Bacteroides thetaiotaomicron BT_4364 DUF4105 domain-containing protein

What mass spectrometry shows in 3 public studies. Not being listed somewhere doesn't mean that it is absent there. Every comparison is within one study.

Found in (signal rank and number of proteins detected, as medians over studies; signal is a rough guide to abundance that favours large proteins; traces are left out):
- cultured cells (Bacteroides thetaiotaomicron with Agathobacter rectalis); no. 850 of 2000 (1 study)
- cultured cells; no. 1100 of 2100 (2 studies, 850 to 1400)

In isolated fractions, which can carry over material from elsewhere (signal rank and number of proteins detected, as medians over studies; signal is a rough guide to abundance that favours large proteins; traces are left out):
- cultured cells, membranes; no. 440 of 3200 (1 study)